# RAB6A, RAB6A, member RAS onco family, Bos taurus [F1MBF6]

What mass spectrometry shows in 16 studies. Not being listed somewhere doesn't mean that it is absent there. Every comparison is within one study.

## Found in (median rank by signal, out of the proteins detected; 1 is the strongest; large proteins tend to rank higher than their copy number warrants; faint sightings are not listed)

* 8-12 cell embryo [#210 of 1600 (1 study)]
* anterior pituitary [#350 of 3800 (1 study)]
* embryo [#240 of 1700 (1 study)]
* 4-6 cell embryo [#340 of 1600 (1 study)]
* corpus luteum [#380 of 1700 (1 study)]
* blastocyst [#460 of 2200 (2 studies, 440 to 470)]
* arcuate nucleus [#740 of 4300 (1 study)]
* testis [#830 of 4400 (1 study)]
* kidney [#910 of 5200 (1 study)]
* MDBK cells [#720 of 3100 (1 study)]
* MDBK cells (Bos taurus with Caprine alphaherpesvirus 1) [#750 of 3100 (1 study)]
* myoblasts [#1300 of 4800 (1 study)]
* rumen epithelium [#1100 of 3000 (1 study)]
* endometrial epithelial cells [#950 of 1700 (1 study)]
* cerebral cortex [#830 of 1200 (1 study)]
* granulosa cells [#1800 of 4100 (1 study)]

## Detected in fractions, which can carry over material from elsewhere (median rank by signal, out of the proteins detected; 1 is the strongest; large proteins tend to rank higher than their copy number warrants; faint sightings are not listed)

* heart, mitochondria [#360 of 3500 (1 study)]
* rod outer segments, membranes [#450 of 2900 (1 study)]